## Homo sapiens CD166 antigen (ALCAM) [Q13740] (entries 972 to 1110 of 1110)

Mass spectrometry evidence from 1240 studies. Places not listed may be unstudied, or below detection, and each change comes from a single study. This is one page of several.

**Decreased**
* serum-free substitute vs fetal bovine serum at seeding, 2 weeks culture — 3D spheroids of primary human hepatocytes — 1.5× (n=4)
* JMJD5 knockout vs wild type — human HepG2 cells — 4.2× (n=3)
* testosterone, follistatin and myokine cocktail combined vs untreated — human embryonic stem cell-derived skeletal muscle myotubes (GENEA016 line) differentiated in culture — 2.2× (n=3)
* HCMV infection (72 h) vs mock, in wild-type cells — human HFF-1 foreskin fibroblasts — 2× (n=4)
* HCMV infection (72 h) vs mock, in ZAP knockout cells — human HFF-1 foreskin fibroblasts — 1.9× (n=4)
* PSTK knockout vs wild type — human HT-1080 cells — 1.6× (n=5)
* PSTK knockout vs wild type, both treated with BSO — human HT-1080 cells — 1.7× (n=5)
* MERS-CoV infection (24 h) vs mock — human Huh7 hepatoma cells — 1.5× (n=3)
* day 1 vs day 0 of neuronal differentiation — H9 human embryonic stem cells differentiating into induced neurons by NGN2 induction — 1.3× (n=2)
* day 2 vs day 0 of neuronal differentiation — H9 human embryonic stem cells differentiating into induced neurons by NGN2 induction — 2× (n=2)
* day 4 vs day 0 of neuronal differentiation — H9 human embryonic stem cells differentiating into induced neurons by NGN2 induction — 4.5× (n=2)
* day 6 vs day 0 of neuronal differentiation — H9 human embryonic stem cells differentiating into induced neurons by NGN2 induction — 7.1× (n=2); this study has 3 more such comparisons
* iPSC 201B7 vs parental dermal fibroblasts — human induced pluripotent stem cells 201B7 vs human dermal fibroblasts HDF1388 in culture — quantified only in Fibroblasts (n=3)
* aneurysm tissue without thrombus vs control aorta — infrarenal abdominal aorta tissue from human adults — 9× (n=5)
* JC polyomavirus infection (day 21) vs mock infection — small extracellular vesicles from the supernatant of human iPSC-derived astrocytes — 1.5× (n=4)
* TNFα and IL-1β stimulation (14 days) vs unstimulated — small extracellular vesicles from the supernatant of human iPSC-derived astrocytes — 1.8× (n=5)
* day 60 vs day 5 of maturation, wild type — human iPSC-derived cardiomyocytes — 2.5× (n=3)
* passage 0 vs day 17 of differentiation — human induced pluripotent stem cells differentiated into keratinocytes in culture — 1.6× (n=5)
* IFNγ plus LPS (48 h) vs untreated — macrophages differentiated from human induced pluripotent stem cells — 1.6× (n=3)
* IL-4 (48 h) vs untreated — macrophages differentiated from human induced pluripotent stem cells — 1.5× (n=3)
* day 1 vs day 0 of doxycycline-induced NGN3 differentiation — human NGN3-inducible iPSC-derived neurons (NGN3m line) differentiated in culture — 3× (n=3)
* day 3 vs day 0 of doxycycline-induced NGN3 differentiation — human NGN3-inducible iPSC-derived neurons (NGN3m line) differentiated in culture — 18× (n=3)
* day 4 of differentiation vs day 0 iPSCs — human Ff-I01 iPSCs differentiated into hepatocyte-like cells in 2D culture — 4.2× (n=2)
* apical-out suspension culture vs Matrigel culture, both in differentiation medium for 6 days — human jejunal enteroids derived from adult stem cells — 2× (n=4)
* erdafitinib-resistant vs parental — human JMSU1 bladder cancer cells — 2.3× (n=3)
* differentiation day 2 (48 h) vs proliferating myoblasts (day -1) — immortalized human KM155C25 skeletal muscle satellite cells — 1.6× (n=3)
* differentiation day 3 (72 h) vs proliferating myoblasts (day -1) — immortalized human KM155C25 skeletal muscle satellite cells — 2× (n=3)
* differentiation day 4 (96 h) vs proliferating myoblasts (day -1) — immortalized human KM155C25 skeletal muscle satellite cells — 2.3× (n=3)
* bicalutamide-resistant vs parental — human LNCaP prostate cancer cells grown as 3D organoids in matrix — 2.6× (n=4)
* apalutamide-resistant vs parental — human LNCaP prostate cancer cells grown as 3D organoids in matrix — quantified only in Parental 3D (n=4)
* lung tumor vs normal tumor-adjacent tissue — lung tissue of non-small cell lung cancer patients — 1.6× (n=25)
* CL1-5 cell line vs CL1-0 cell line — membrane proteins from human lung adenocarcinoma cell lines — 22× (n=3)
* tamoxifen-resistant (TAMR) vs parental, both serum-starved and unstimulated — human MCF7 breast cancer cells — 1.6× (n=3)
* CD44 siRNA knockdown vs control — human MDA-MB-468 breast cancer cells — 1.6× (n=3)
* interferon gamma (M1 polarisation) vs M-CSF-only control — surface proteins of human monocyte-derived macrophages differentiated in culture from CD14+ blood monocytes — 2.4× (n=2)
* M2a (M-CSF, then IL-4 and IL-13) vs M1 (GM-CSF, then LPS and IFN-γ) — primary human monocyte-derived macrophages differentiated in vitro from blood CD14+ monocytes — 3.2× (n=4)
* M2c (M-CSF, then IL-10) vs M1 (GM-CSF, then LPS and IFN-γ) — primary human monocyte-derived macrophages differentiated in vitro from blood CD14+ monocytes — 4.9× (n=4)
* differentiation medium vs proliferation medium — immortalized human skeletal muscle cells (7304.1 line) in differentiation medium vs immortalized human skeletal muscle cells (7304.1 line) in proliferation medium — 3.5× (n=3)
* IGF1 supplementation vs none, day 3 of differentiation — primary human myotubes differentiated in culture from skeletal muscle myoblasts in serum-free medium — 1.8× (n=4)
* IGF1 supplementation vs none, day 5 of differentiation — primary human myotubes differentiated in culture from skeletal muscle myoblasts in serum-free medium — 1.6× (n=4)
* IGF1 supplementation vs none, day 7 of differentiation — primary human myotubes differentiated in culture from skeletal muscle myoblasts in serum-free medium — 1.6× (n=4)
* IGF1 supplementation vs none, day 8 of differentiation — primary human myotubes differentiated in culture from skeletal muscle myoblasts in serum-free medium — 1.8× (n=4); this study has 4 more such comparisons
* SARS-CoV-2 infection (72 h) vs mock infection — primary human nasal epithelial cells differentiated at air-liquid interface — 1.5× (n=6)
* ALKAL2 with lorlatinib vs ALKAL2 alone, 24 h — human NB1 neuroblastoma cells — 1.4× (n=2)
* TGF-beta (24 h) vs unstimulated — human NCI-H1975 lung carcinoma cells — 1.6× (n=3)
* day 59 duct-like organoids vs day 13 pancreatic progenitors — pancreatic cells differentiated in vitro from human embryonic stem cell line HUES8 — 1.3× (n=3)
* crenolanib vs PDGFB — conditioned medium of human pancreatic stellate cells — 3.3× (n=3)
* fragile X syndrome vs control — neurons differentiated from human pluripotent stem cells — 1.6× (n=4)
* signet ring carcinoma cells vs non-cancerous epithelial cells — laser-microdissected cells from formalin-fixed prostate tissue of a patient with signet ring cell carcinoma — 4.1× (n=3)
* STAU1 knockdown vs control — human RD embryonal rhabdomyosarcoma cells — 9.3× (n=3)
* palbociclib 6 days vs 2 days — human RPE1 cells arrested in G1 with palbociclib — 1.4× (n=3)
* CTCF degradation by IAA (24 h) vs untreated — human SEM B-cell acute lymphoblastic leukemia cells carrying an auxin-inducible degron on CTCF — 1.5× (n=3)
* CTCF degradation by IAA (48 h) vs untreated — human SEM B-cell acute lymphoblastic leukemia cells carrying an auxin-inducible degron on CTCF — 1.7× (n=3)
* 10 µM TBBPS vs DMSO (4 days) — in vitro differentiated human SGBS adipocytes — 1.6× (n=4)
* rosiglitazone vs DMSO (8 days) — in vitro differentiated human SGBS adipocytes — 1.7× (n=3)
* 10 µM TBBPS vs DMSO (8 days) — in vitro differentiated human SGBS adipocytes — 1.7× (n=4)
* 10 µM TCBPS vs DMSO (8 days) — in vitro differentiated human SGBS adipocytes — 1.6× (n=4)
* heterozygous USP7 knockout vs wild type, differentiated — human SH-SY5Y neuroblastoma cells — 1.7× (n=3)
* differentiated vs undifferentiated, wild type — human SH-SY5Y neuroblastoma cells — 2× (n=3)
* periprosthetic joint infection vs non-infectious arthroplasty failure — sonicate fluid from arthroplasty components removed at revision surgery from people — 2.7× (n=24)
* 4 days vs 0 min of differentiation — human pluripotent stem cells differentiating into cerebral organoids — 1.7× (n=4)
* 20 nm ammonium gold nanoparticles (15 µg/mL, 24 h) vs untreated — undifferentiated human THP-1 monocytic cells — 2.1× (n=3)
* Semliki Forest virus infection vs mock — human THP-1 cells — 1.9× (n=4)
* DON plus prostratin vs untreated — human U1 promonocytic cells latently infected with HIV-1 — 1.6× (n=3)
* TBXT-inhibiting DARPin D4 vs control DARPin E3_5, both with non-targeting sgRNA — human UM-Chor1 chordoma cells expressing Cas9 — 2.2× (n=3)
* TBXT-inhibiting DARPin D4 vs control DARPin E3_5, both with IGFBP3 knockout — human UM-Chor1 chordoma cells expressing Cas9 — 2.1× (n=3)

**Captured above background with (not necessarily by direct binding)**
* HA-calnexin pull-down vs HA tag alone, mock-infected — anti-HA pull-downs from human A549 cells constitutively expressing HA-tagged proteins — quantified only in CNX mock (n=4)
* HA-SARS-CoV-2 ORF3 pull-down vs control pull-down — anti-HA pull-downs from human A549 cells expressing HA-tagged viral proteins — quantified only in SARS2 ORF3 (n=4)
* wild-type KRAS PhastID pull-down vs no-bait control — PhastID proximity-labeling streptavidin pull-downs from human A549 cells — quantified only in KRAS WT bait (n=3)
* KRAS G12C PhastID pull-down vs no-bait control — PhastID proximity-labeling streptavidin pull-downs from human A549 cells — quantified only in KRAS G12C bait (n=3)
* KRAS G12D PhastID pull-down vs no-bait control — PhastID proximity-labeling streptavidin pull-downs from human A549 cells — quantified only in KRAS G12D bait (n=3)
* CD9-TurboID vs cytosolic TurboID, 30 min biotin — streptavidin pull-downs of biotinylated proteins from CD9-knockout human A549 lung epithelial cells — quantified only in CD9 uninfected 30 min (n=3)
* CD9-TurboID vs cytosolic TurboID, 60 min biotin — streptavidin pull-downs of biotinylated proteins from CD9-knockout human A549 lung epithelial cells — quantified only in CD9 uninfected 60 min (n=3)
* CD9-TurboID vs cytosolic TurboID, 240 min biotin — streptavidin pull-downs of biotinylated proteins from CD9-knockout human A549 lung epithelial cells — quantified only in CD9 uninfected 240 min (n=3)
* extracellular vesicles vs conditioned medium — extracellular vesicles from primary human adipose-derived stem/stromal cells cultured in serum-free medium vs conditioned medium of primary human adipose-derived stem/stromal cells cultured in serum-free medium — 5× (n=3)
* biotin-labelled surface pull-down vs no-biotin control — surface-biotinylated proteins from immortalized human astrocyte cell line — quantified only in Astro biotin (n=3)
* anti-PD-L1 proximity biotinylation pull-down vs IgG1 isotype control — streptavidin pull-downs of surface proximity-biotinylated proteins from human BLM melanoma cells — 7.2× (n=3)
* biotin vs no biotin in MyrPalm-BirA* cells — streptavidin pull-downs from sucrose-gradient fractions of human cells expressing MyrPalm-BirA* — quantified only in MyrPalm plus biotin (n=3)
* MyrPalm-BirA* with biotin vs non-targeted BirA* — streptavidin pull-downs from sucrose-gradient fractions of human cells expressing MyrPalm-BirA* vs streptavidin pull-downs from sucrose-gradient fractions of human cells expressing BirA* — quantified only in MyrPalm plus biotin (n=2)
* furan-biotin BF with NBS oxidation vs DMSO only — avidin pull-downs from cultured human epithelial cells surface-labelled on ice — quantified only in BF + NBS (n=3)
* furan-biotin BF6 with NBS oxidation vs DMSO only — avidin pull-downs from cultured human epithelial cells surface-labelled on ice — quantified only in BF6 + NBS (n=3)
* Kir2.1 wild-type BioID vs transmembrane control BioID — BirA*-FLAG bait BioID streptavidin pull-downs from human Flp-In T-REx 293 cells — quantified only in Kir2.1 WT (n=3)
* Kir2.1 Δ314-315 mutant BioID vs transmembrane control BioID — BirA*-FLAG bait BioID streptavidin pull-downs from human Flp-In T-REx 293 cells — quantified only in Kir2.1 mutant (n=3)
* GlcNAz labeling vs no GlcNAz — GlcNAz click-chemistry pull-downs from human HEK293T cells — 5.1× (n=3)
* biotinylated glycoproteins vs non-biotinylated background, parental cells — cell surface of human 293T cells — 1200× (n=4)
* biotinylated glycoproteins vs non-biotinylated background, TECPR2 mutant cells — cell surface of human 293T cells — 1200× (n=4)
* GPER1-APEX2 proximity labelling vs APEX2-NES control — streptavidin pull-downs of biotinylated proteins from human HEK293T cells transiently expressing APEX2 fusion proteins — 5× (n=3)
* GPER1-APEX2 with estradiol vs APEX2-NES control — streptavidin pull-downs of biotinylated proteins from human HEK293T cells transiently expressing APEX2 fusion proteins — 5.7× (n=3)
* GFP-TSPN6 pull-down vs GFP alone — anti-GFP pull-downs from human MCF-7 cells overexpressing GFP-tagged proteins vs anti-GFP pull-downs from human MCF-7 cells overexpressing GFP — quantified only in GFP-TSPN6 (n=4)
* biotin-labelled surface pull-down vs no-biotin control — surface-biotinylated proteins from human NCH82 glioblastoma cells — quantified only in NCH82 biotin (n=3)
* 673A-Ald probe pull-down vs DMSO no-probe control — streptavidin pull-downs from human cells with doxycycline-induced NRAS Q61R expression after 14 days of senescence induction — quantified only in 673A-Ald probe (n=4)
* endocytosed biotinylated capture vs control capture, hypoxia — streptavidin pull-downs from patient-derived glioblastoma culture U3047MG — 16× (n=3)
* surface-biotinylated capture vs control capture, hypoxia — streptavidin pull-downs from patient-derived glioblastoma culture U3017MG — 40× (n=3)
* endocytosed biotinylated capture vs control capture, hypoxia — streptavidin pull-downs from patient-derived glioblastoma culture U3017MG — 9.9× (n=3)
* basolateral biotinylated pull-down vs non-biotinylated background — NeutrAvidin pull-downs from polarized human T84 cell monolayers on transwell inserts — 20× (n=4)
* biotin-labelled surface pull-down vs no-biotin control — surface-biotinylated proteins from human U-87 MG glioblastoma cells — quantified only in U87 biotin (n=3)
* surface-biotinylated capture vs control capture, hypoxia — streptavidin pull-downs from human U87MG glioma cells — quantified only in Surface hypoxia (n=3)
* endocytosed biotinylated capture vs control capture, hypoxia — streptavidin pull-downs from human U87MG glioma cells — quantified only in Endocytosed hypoxia (n=3)

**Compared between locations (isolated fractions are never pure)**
* embryonal carcinoma cells vs foreskin fibroblasts — Homo sapiens — quantified only in Fibroblasts (n=3)
* heparin cation exchange peak vs protein extract — guanidine-HCl extracts of thoracic aortic aneurysm tissue from patients — 5× lower (n=4)
* blood outgrowth endothelial cells vs umbilical vein endothelial cells, both untreated — Homo sapiens — 2.4× higher (n=3)
* extracellular vesicles vs neat plasma — Homo sapiens blood plasma — 2.8× lower (n=2, technical repeats)
* density fraction 8 vs fraction 1 — extracellular vesicles isolated by density gradient from postmortem brain tissue of individuals with Alzheimer's disease — 2.6× lower (n=5)
* P1 subpopulation vs unfractionated bulk sEVs — Homo sapiens cardiac progenitor cells extracellular vesicles — 2.4× higher (n=4)
* P1 vs P2 subpopulation — small extracellular vesicles from human cardiac progenitor cell cultures, SEC-separated — 2.2× higher (n=4)
* membrane/organelle fraction vs cytosol, resting cells — Homo sapiens CD4+ T cells — 2.5× higher (n=3)
* isolated cerebral vessels vs bulk cortical tissue — cortical brain tissue of healthy adult humans — 6.5× lower (n=4)
* extracellular vesicles vs input CSF — Homo sapiens cerebrospinal fluid — 4.2× lower (n=2, technical repeats)
* cultured fibroblasts vs cultured keratinocytes — Homo sapiens — 3.6× higher (n=5)
* supermeres vs extracellular vesicle pellet, 2D culture — conditioned medium of human DiFi colorectal cancer cells — quantified only in Supermere 2D (n=3)
* embryonic stem cells vs foreskin fibroblasts — Homo sapiens — 10× lower (n=3)
* epithelium overlying fibroblastic foci vs IPF alveoli — laser-capture microdissected formalin-fixed lung tissue from humans — 1.5× higher (n=11)
* fibroblasts vs embryonic stem cells — Homo sapiens — 12× higher (n=3)
* fibroblastic foci vs IPF alveoli — laser-capture microdissected formalin-fixed lung tissue from humans — 3.8× lower (n=12)
* fibroblasts vs iPSCs — Homo sapiens — 4.9× higher (n=3)
* foreskin fibroblasts vs H9 embryonic stem cells — Homo sapiens — 3.8× higher (n=3)
* foreskin fibroblasts vs HS980 embryonic stem cells — Homo sapiens — 3.5× higher (n=3)
* nuclear vs cytoplasmic fraction, mock-infected — Homo sapiens foreskin fibroblasts — 3.8× lower (n=3)
* plasma membrane vs crude membrane in HBMEC/ciB cells — Homo sapiens HBMEC/ciB cells — 1.9× higher (n=3)
* HBMEC/ciB vs hCMEC/D3 plasma membrane — Homo sapiens plasma membrane — 2.8× lower (n=3)
* plasma membrane vs crude membrane in hCMEC/D3 cells — Homo sapiens hCMEC/D3 cells — 1.9× higher (n=3)
* immortalized HCMEC/D3 cells vs primary HBMVEC — Homo sapiens — 3.1× higher (n=3)
* HCT116 vs HCT15 cells, both with BSA vehicle — Homo sapiens — 3.3× higher (n=6)
* nuclear fraction vs cytoplasmic fraction — Homo sapiens HEK293F cells — 1.9× lower (n=4)
* HepG2 cells vs PH5CH hepatocytes — Homo sapiens — 11× lower (n=3)
* Huh-7 Lunet hepatoma cells vs HEK293 cells — Homo sapiens — 6× higher (n=4)
* HUVECs vs iPSCs — Homo sapiens — 2.1× higher (n=3)
* KURAMOCHI vs OVSAHO cells — Homo sapiens — 4.2× higher (n=6)
* KURAMOCHI vs NIHOVCAR3 cells — Homo sapiens — 1.6× lower (n=6)
* liver sinusoidal endothelial cells vs hepatocytes — Homo sapiens — 3.9× lower (n=3)
* MoVes vs small EVs — extracellular vesicles from human MDA-MB-231 breast cancer cells — 3.4× higher (n=3)
* islets vs exocrine tissue, non-pregnant — Homo sapiens — 2.4× higher (n=6)
* PC3 vs 22RV1 cells, both vehicle controls in full medium — Homo sapiens — 1.8× lower (n=2)
* RS4;11 B-ALL cells vs EBV B lymphoblastoid cells — Homo sapiens cell surface — 2× lower (n=3)
* spinal cord vs cerebral cortex — formalin-fixed paraffin-embedded mid-gestation human fetal brain tissue (14-16 gestational weeks) — 2.7× higher (n=6)
* extracellular vesicles vs whole cell lysate — Homo sapiens trophectoderm stem cells — 30× higher (n=6)

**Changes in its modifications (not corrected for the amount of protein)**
* K318 acetylation (Q13740): MS-275 (3 µM, 24 h) vs untreated — human HAP1 cells — 1.6× higher (n=3)
* K318 acetylation (Q13740): catalytically inactive HDAC2 transgene vs wild type — human HAP1 cells — 1.7× higher (n=3)
* K318 acetylation (Q13740): HDAC2 knockout with catalytically inactive HDAC2 vs wild type — human HAP1 cells — 2.2× higher (n=3)